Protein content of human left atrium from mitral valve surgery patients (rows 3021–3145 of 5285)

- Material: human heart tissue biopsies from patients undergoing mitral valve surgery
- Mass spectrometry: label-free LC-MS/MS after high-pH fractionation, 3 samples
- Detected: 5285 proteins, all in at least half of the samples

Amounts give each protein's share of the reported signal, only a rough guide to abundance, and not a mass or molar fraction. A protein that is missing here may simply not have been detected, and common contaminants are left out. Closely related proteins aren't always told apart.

{"Rank": 3021, "Gene": "LSM7", "Description": "U6 snRNA-associated Sm-like protein LSm7", "Share (ppm)": 9.3, "Found in": "3/3"}
{"Rank": 3022, "Gene": "IFIT1", "Description": "Antiviral innate immune response effector IFIT1", "Share (ppm)": 9.3, "Found in": "3/3"}
{"Rank": 3023, "Gene": "ZW10", "Description": "Centromere/kinetochore protein zw10 homolog", "Share (ppm)": 9.3, "Found in": "3/3"}
{"Rank": 3024, "Gene": "CTPS2", "Description": "CTP synthase 2", "Share (ppm)": 9.3, "Found in": "3/3"}
{"Rank": 3025, "Gene": "MIA2", "Description": "Melanoma inhibitory activity protein 2", "Share (ppm)": 9.3, "Found in": "3/3"}
{"Rank": 3026, "Gene": "ACP6", "Description": "Lysophosphatidic acid phosphatase type 6", "Share (ppm)": 9.3, "Found in": "3/3"}
{"Rank": 3027, "Gene": "MUL1", "Description": "Mitochondrial ubiquitin ligase activator of NFKB 1", "Share (ppm)": 9.3, "Found in": "3/3"}
{"Rank": 3028, "Gene": "XPO7", "Description": "Exportin-7", "Share (ppm)": 9.2, "Found in": "3/3"}
{"Rank": 3029, "Gene": "EIF4E3", "Description": "Eukaryotic translation initiation factor 4E type 3", "Share (ppm)": 9.2, "Found in": "3/3"}
{"Rank": 3030, "Gene": "MINDY1", "Description": "Ubiquitin carboxyl-terminal hydrolase MINDY-1", "Share (ppm)": 9.2, "Found in": "3/3"}
{"Rank": 3031, "Gene": "ARIH2", "Description": "E3 ubiquitin-protein ligase ARIH2", "Share (ppm)": 9.2, "Found in": "3/3"}
{"Rank": 3032, "Gene": "FBL", "Description": "rRNA 2'-O-methyltransferase fibrillarin", "Share (ppm)": 9.2, "Found in": "3/3"}
{"Rank": 3033, "Gene": "RASIP1", "Description": "Ras-interacting protein 1", "Share (ppm)": 9.2, "Found in": "3/3"}
{"Rank": 3034, "Gene": "RABL3", "Description": "Rab-like protein 3", "Share (ppm)": 9.2, "Found in": "3/3"}
{"Rank": 3035, "Gene": "NTPCR", "Description": "Cancer-related nucleoside-triphosphatase", "Share (ppm)": 9.2, "Found in": "3/3"}
{"Rank": 3036, "Gene": "ZNRD2", "Description": "Protein ZNRD2", "Share (ppm)": 9.2, "Found in": "3/3"}
{"Rank": 3037, "Gene": "MRPL21", "Description": "Large ribosomal subunit protein bL21m", "Share (ppm)": 9.2, "Found in": "3/3"}
{"Rank": 3038, "Gene": "CHID1", "Description": "Chitinase domain-containing protein 1", "Share (ppm)": 9.2, "Found in": "3/3"}
{"Rank": 3039, "Gene": "TAF15", "Description": "TATA-binding protein-associated factor 2N", "Share (ppm)": 9.2, "Found in": "3/3"}
{"Rank": 3040, "Gene": "TMF1", "Description": "TATA element modulatory factor", "Share (ppm)": 9.2, "Found in": "3/3"}
{"Rank": 3041, "Gene": "MID1", "Description": "E3 ubiquitin-protein ligase Midline-1", "Share (ppm)": 9.2, "Found in": "3/3"}
{"Rank": 3042, "Gene": "F10", "Description": "Coagulation factor X", "Share (ppm)": 9.1, "Found in": "3/3"}
{"Rank": 3043, "Gene": "ANGPTL2", "Description": "Angiopoietin-related protein 2", "Share (ppm)": 9.1, "Found in": "3/3"}
{"Rank": 3044, "Gene": "RPL37", "Description": "Large ribosomal subunit protein eL37", "Share (ppm)": 9.1, "Found in": "3/3"}
{"Rank": 3045, "Gene": "RAI14", "Description": "Ankycorbin", "Share (ppm)": 9.1, "Found in": "3/3"}
{"Rank": 3046, "Gene": "TAP1", "Description": "Antigen peptide transporter 1", "Share (ppm)": 9, "Found in": "3/3"}
{"Rank": 3047, "Gene": "BIN1", "Description": "Myc box-dependent-interacting protein 1", "Share (ppm)": 9, "Found in": "3/3"}
{"Rank": 3048, "Gene": "FAF1", "Description": "FAS-associated factor 1", "Share (ppm)": 9, "Found in": "3/3"}
{"Rank": 3049, "Gene": "ZC3HAV1", "Description": "Zinc finger CCCH-type antiviral protein 1", "Share (ppm)": 9, "Found in": "3/3"}
{"Rank": 3050, "Gene": "PLEKHO2", "Description": "Pleckstrin homology domain-containing family O member 2", "Share (ppm)": 9, "Found in": "3/3"}
{"Rank": 3051, "Gene": "NDC1", "Description": "Nucleoporin NDC1", "Share (ppm)": 9, "Found in": "3/3"}
{"Rank": 3052, "Gene": "LSM14A", "Description": "Protein LSM14 homolog A", "Share (ppm)": 8.9, "Found in": "3/3"}
{"Rank": 3053, "Gene": "YES1", "Description": "Tyrosine-protein kinase Yes", "Share (ppm)": 8.9, "Found in": "3/3"}
{"Rank": 3054, "Gene": "LIMA1", "Description": "LIM domain and actin-binding protein 1", "Share (ppm)": 8.9, "Found in": "3/3"}
{"Rank": 3055, "Gene": "MCAT", "Description": "Malonyl-CoA-acyl carrier protein transacylase, mitochondrial", "Share (ppm)": 8.9, "Found in": "3/3"}
{"Rank": 3056, "Gene": "AOX1", "Description": "Aldehyde oxidase", "Share (ppm)": 8.9, "Found in": "3/3"}
{"Rank": 3057, "Gene": "UBE2F", "Description": "NEDD8-conjugating enzyme UBE2F", "Share (ppm)": 8.9, "Found in": "3/3"}
{"Rank": 3058, "Gene": "CYP20A1", "Description": "Cytochrome P450 20A1", "Share (ppm)": 8.9, "Found in": "2/3"}
{"Rank": 3059, "Gene": "IFIT5", "Description": "Interferon-induced protein with tetratricopeptide repeats 5", "Share (ppm)": 8.9, "Found in": "3/3"}
{"Rank": 3060, "Gene": "TRIM47", "Description": "E3 ubiquitin-protein ligase TRIM47", "Share (ppm)": 8.9, "Found in": "3/3"}
{"Rank": 3061, "Gene": "MRPS21", "Description": "Small ribosomal subunit protein bS21m", "Share (ppm)": 8.9, "Found in": "3/3"}
{"Rank": 3062, "Gene": "CNRIP1", "Description": "CB1 cannabinoid receptor-interacting protein 1", "Share (ppm)": 8.9, "Found in": "3/3"}
{"Rank": 3063, "Gene": "HTATSF1", "Description": "17S U2 SnRNP complex component HTATSF1", "Share (ppm)": 8.9, "Found in": "3/3"}
{"Rank": 3064, "Gene": "DHRS1", "Description": "Dehydrogenase/reductase SDR family member 1", "Share (ppm)": 8.9, "Found in": "3/3"}
{"Rank": 3065, "Gene": "CDK4", "Description": "Cyclin-dependent kinase 4", "Share (ppm)": 8.9, "Found in": "3/3"}
{"Rank": 3066, "Gene": "SF3A2", "Description": "Splicing factor 3A subunit 2", "Share (ppm)": 8.8, "Found in": "3/3"}
{"Rank": 3067, "Gene": "GUF1", "Description": "Translation factor GUF1, mitochondrial", "Share (ppm)": 8.8, "Found in": "3/3"}
{"Rank": 3068, "Gene": "PHKG1", "Description": "Phosphorylase b kinase gamma catalytic chain, skeletal muscle/heart isoform", "Share (ppm)": 8.8, "Found in": "3/3"}
{"Rank": 3069, "Gene": "TMEM126B", "Description": "Complex I assembly factor TMEM126B, mitochondrial", "Share (ppm)": 8.8, "Found in": "3/3"}
{"Rank": 3070, "Gene": "UBE2Z", "Description": "Ubiquitin-conjugating enzyme E2 Z", "Share (ppm)": 8.8, "Found in": "3/3"}
{"Rank": 3071, "Gene": "SORT1", "Description": "Sortilin", "Share (ppm)": 8.8, "Found in": "3/3"}
{"Rank": 3072, "Gene": "PBDC1", "Description": "Protein PBDC1", "Share (ppm)": 8.8, "Found in": "3/3"}
{"Rank": 3073, "Gene": "TRIP11", "Description": "Thyroid receptor-interacting protein 11", "Share (ppm)": 8.8, "Found in": "3/3"}
{"Rank": 3074, "Gene": "SEC62", "Description": "Translocation protein SEC62", "Share (ppm)": 8.8, "Found in": "3/3"}
{"Rank": 3075, "Gene": "PPP3CB", "Description": "Serine/threonine-protein phosphatase 2B catalytic subunit beta isoform", "Share (ppm)": 8.8, "Found in": "3/3"}
{"Rank": 3076, "Gene": "TMEM256", "Description": "Transmembrane protein 256", "Share (ppm)": 8.8, "Found in": "3/3"}
{"Rank": 3077, "Gene": "RAE1", "Description": "mRNA export factor RAE1", "Share (ppm)": 8.8, "Found in": "3/3"}
{"Rank": 3078, "Gene": "TINAGL1", "Description": "Tubulointerstitial nephritis antigen-like", "Share (ppm)": 8.8, "Found in": "3/3"}
{"Rank": 3079, "Gene": "ACAD11", "Description": "Acyl-CoA dehydrogenase family member 11", "Share (ppm)": 8.8, "Found in": "3/3"}
{"Rank": 3080, "Gene": "USP24", "Description": "Ubiquitin carboxyl-terminal hydrolase 24", "Share (ppm)": 8.8, "Found in": "3/3"}
{"Rank": 3081, "Gene": "ITLN1", "Description": "Intelectin-1", "Share (ppm)": 8.8, "Found in": "3/3"}
{"Rank": 3082, "Gene": "MRPL48", "Description": "Large ribosomal subunit protein mL48", "Share (ppm)": 8.7, "Found in": "3/3"}
{"Rank": 3083, "Gene": "IMPACT", "Description": "Protein IMPACT", "Share (ppm)": 8.7, "Found in": "3/3"}
{"Rank": 3084, "Gene": "THY1", "Description": "Thy-1 membrane glycoprotein", "Share (ppm)": 8.7, "Found in": "3/3"}
{"Rank": 3085, "Gene": "TAMM41", "Description": "Phosphatidate cytidylyltransferase, mitochondrial", "Share (ppm)": 8.7, "Found in": "3/3"}
{"Rank": 3086, "Gene": "COL3A1", "Description": "Collagen alpha-1(III) chain", "Share (ppm)": 8.7, "Found in": "3/3"}
{"Rank": 3087, "Gene": "SNRPG", "Description": "Small nuclear ribonucleoprotein G", "Share (ppm)": 8.7, "Found in": "3/3"}
{"Rank": 3088, "Gene": "ABCF2", "Description": "ATP-binding cassette, sub-family F (GCN20), member 2", "Share (ppm)": 8.7, "Found in": "3/3"}
{"Rank": 3089, "Gene": "C11orf68", "Description": "UPF0696 protein C11orf68", "Share (ppm)": 8.7, "Found in": "3/3"}
{"Rank": 3090, "Gene": "FKBP9", "Description": "Peptidyl-prolyl cis-trans isomerase FKBP9", "Share (ppm)": 8.6, "Found in": "3/3"}
{"Rank": 3091, "Gene": "POFUT2", "Description": "GDP-fucose protein O-fucosyltransferase 2", "Share (ppm)": 8.6, "Found in": "3/3"}
{"Rank": 3092, "Gene": "NTMT1", "Description": "N-terminal Xaa-Pro-Lys N-methyltransferase 1", "Share (ppm)": 8.6, "Found in": "3/3"}
{"Rank": 3093, "Gene": "HYI", "Description": "hydroxypyruvate isomerase (putative)", "Share (ppm)": 8.6, "Found in": "3/3"}
{"Rank": 3094, "Gene": "GLUL", "Description": "Glutamine synthetase", "Share (ppm)": 8.6, "Found in": "3/3"}
{"Rank": 3095, "Gene": "GNS", "Description": "N-acetylglucosamine-6-sulfatase", "Share (ppm)": 8.6, "Found in": "3/3"}
{"Rank": 3096, "Gene": "DNAJB1", "Description": "DnaJ homolog subfamily B member 1", "Share (ppm)": 8.6, "Found in": "3/3"}
{"Rank": 3097, "Gene": "PPIE", "Description": "Peptidyl-prolyl cis-trans isomerase E", "Share (ppm)": 8.6, "Found in": "3/3"}
{"Rank": 3098, "Gene": "MRPL23", "Description": "Large ribosomal subunit protein uL23m", "Share (ppm)": 8.6, "Found in": "3/3"}
{"Rank": 3099, "Gene": "PLEK", "Description": "Pleckstrin", "Share (ppm)": 8.6, "Found in": "3/3"}
{"Rank": 3100, "Gene": "KRAS", "Description": "GTPase KRas", "Share (ppm)": 8.5, "Found in": "3/3"}
{"Rank": 3101, "Gene": "UAP1", "Description": "UDP-N-acetylhexosamine pyrophosphorylase", "Share (ppm)": 8.5, "Found in": "3/3"}
{"Rank": 3102, "Gene": "SP100", "Description": "Nuclear autoantigen Sp-100", "Share (ppm)": 8.5, "Found in": "3/3"}
{"Rank": 3103, "Gene": "UNG", "Description": "Uracil-DNA glycosylase", "Share (ppm)": 8.5, "Found in": "3/3"}
{"Rank": 3104, "Gene": "APLP2", "Description": "Amyloid beta precursor like protein 2", "Share (ppm)": 8.5, "Found in": "3/3"}
{"Rank": 3105, "Gene": "AARS2", "Description": "Alanine--tRNA ligase, mitochondrial", "Share (ppm)": 8.4, "Found in": "3/3"}
{"Rank": 3106, "Gene": "SLC2A1", "Description": "Solute carrier family 2, facilitated glucose transporter member 1", "Share (ppm)": 8.4, "Found in": "3/3"}
{"Rank": 3107, "Gene": "EGFLAM", "Description": "Pikachurin", "Share (ppm)": 8.4, "Found in": "3/3"}
{"Rank": 3108, "Gene": "EPS8", "Description": "Epidermal growth factor receptor kinase substrate 8", "Share (ppm)": 8.4, "Found in": "3/3"}
{"Rank": 3109, "Gene": "ITPR3", "Description": "Inositol 1,4,5-trisphosphate-gated calcium channel ITPR3", "Share (ppm)": 8.4, "Found in": "3/3"}
{"Rank": 3110, "Gene": "PDS5B", "Description": "Sister chromatid cohesion protein PDS5 homolog B", "Share (ppm)": 8.4, "Found in": "3/3"}
{"Rank": 3111, "Gene": "HTATIP2", "Description": "Protein HTATIP2", "Share (ppm)": 8.4, "Found in": "3/3"}
{"Rank": 3112, "Gene": "VAT1L", "Description": "Synaptic vesicle membrane protein VAT-1 homolog-like", "Share (ppm)": 8.4, "Found in": "3/3"}
{"Rank": 3113, "Gene": "PTGS1", "Description": "Prostaglandin G/H synthase 1", "Share (ppm)": 8.4, "Found in": "3/3"}
{"Rank": 3114, "Gene": "ARF4", "Description": "ADP-ribosylation factor 4", "Share (ppm)": 8.4, "Found in": "3/3"}
{"Rank": 3115, "Gene": "CHM", "Description": "Rab proteins geranylgeranyltransferase component A 1", "Share (ppm)": 8.4, "Found in": "3/3"}
{"Rank": 3116, "Gene": "GADD45GIP1", "Description": "Large ribosomal subunit protein mL64", "Share (ppm)": 8.4, "Found in": "3/3"}
{"Rank": 3117, "Gene": "YME1L1", "Description": "ATP-dependent zinc metalloprotease YME1L1", "Share (ppm)": 8.4, "Found in": "3/3"}
{"Rank": 3118, "Gene": "SEC24D", "Description": "Protein transport protein Sec24D", "Share (ppm)": 8.3, "Found in": "3/3"}
{"Rank": 3119, "Gene": "LSM5", "Description": "U6 snRNA-associated Sm-like protein LSm5", "Share (ppm)": 8.3, "Found in": "3/3"}
{"Rank": 3120, "Gene": "NDUFAF8", "Description": "NADH dehydrogenase [ubiquinone] 1 alpha subcomplex assembly factor 8", "Share (ppm)": 8.3, "Found in": "3/3"}
{"Rank": 3121, "Gene": "ATXN2L", "Description": "Ataxin-2-like protein", "Share (ppm)": 8.3, "Found in": "3/3"}
{"Rank": 3122, "Gene": "CALCOCO1", "Description": "Calcium-binding and coiled-coil domain-containing protein 1", "Share (ppm)": 8.3, "Found in": "3/3"}
{"Rank": 3123, "Gene": "RNF123", "Description": "E3 ubiquitin-protein ligase RNF123", "Share (ppm)": 8.3, "Found in": "3/3"}
{"Rank": 3124, "Gene": "RSL1D1", "Description": "Ribosomal L1 domain-containing protein 1", "Share (ppm)": 8.3, "Found in": "3/3"}
{"Rank": 3125, "Gene": "ZC3H15", "Description": "Zinc finger CCCH domain-containing protein 15", "Share (ppm)": 8.3, "Found in": "3/3"}
{"Rank": 3126, "Gene": "ABCB10", "Description": "ATP-binding cassette sub-family B member 10, mitochondrial", "Share (ppm)": 8.3, "Found in": "3/3"}
{"Rank": 3127, "Gene": "VAMP2", "Description": "Vesicle-associated membrane protein 2", "Share (ppm)": 8.3, "Found in": "3/3"}
{"Rank": 3128, "Gene": "UBE4A", "Description": "Ubiquitin conjugation factor E4 A", "Share (ppm)": 8.3, "Found in": "3/3"}
{"Rank": 3129, "Gene": "LAMP2", "Description": "Lysosome-associated membrane glycoprotein 2", "Share (ppm)": 8.3, "Found in": "3/3"}
{"Rank": 3130, "Gene": "PDIA5", "Description": "Protein disulfide-isomerase A5", "Share (ppm)": 8.3, "Found in": "3/3"}
{"Rank": 3131, "Gene": "PROM1", "Description": "Prominin-1", "Share (ppm)": 8.3, "Found in": "2/3"}
{"Rank": 3132, "Gene": "APOL1", "Description": "Apolipoprotein L1", "Share (ppm)": 8.3, "Found in": "3/3"}
{"Rank": 3133, "Gene": "NARS2", "Description": "Asparaginyl-tRNA synthetase", "Share (ppm)": 8.3, "Found in": "3/3"}
{"Rank": 3134, "Gene": "CCN2", "Description": "CCN family member 2", "Share (ppm)": 8.3, "Found in": "3/3"}
{"Rank": 3135, "Gene": "GNG2", "Description": "Guanine nucleotide-binding protein G(I)/G(S)/G(O) subunit gamma-2", "Share (ppm)": 8.2, "Found in": "3/3"}
{"Rank": 3136, "Gene": "ESAM", "Description": "Endothelial cell-selective adhesion molecule", "Share (ppm)": 8.2, "Found in": "3/3"}
{"Rank": 3137, "Gene": "OSBPL8", "Description": "Oxysterol-binding protein-related protein 8", "Share (ppm)": 8.2, "Found in": "3/3"}
{"Rank": 3138, "Gene": "KIF21A", "Description": "Kinesin-like protein KIF21A", "Share (ppm)": 8.2, "Found in": "3/3"}
{"Rank": 3139, "Gene": "GNL1", "Description": "Guanine nucleotide-binding protein-like 1", "Share (ppm)": 8.2, "Found in": "3/3"}
{"Rank": 3140, "Gene": "PPIH", "Description": "Peptidyl-prolyl cis-trans isomerase H", "Share (ppm)": 8.2, "Found in": "3/3"}
{"Rank": 3141, "Gene": "SCPEP1", "Description": "Retinoid-inducible serine carboxypeptidase", "Share (ppm)": 8.2, "Found in": "3/3"}
{"Rank": 3142, "Gene": "CYBB", "Description": "NADPH oxidase 2", "Share (ppm)": 8.2, "Found in": "3/3"}
{"Rank": 3143, "Gene": "ICA1", "Description": "Islet cell autoantigen 1", "Share (ppm)": 8.2, "Found in": "3/3"}
{"Rank": 3144, "Gene": "WASHC1", "Description": "WASH complex subunit 1", "Share (ppm)": 8.2, "Found in": "3/3"}
{"Rank": 3145, "Gene": "HACD3", "Description": "Very-long-chain (3R)-3-hydroxyacyl-CoA dehydratase 3", "Share (ppm)": 8.2, "Found in": "3/3"}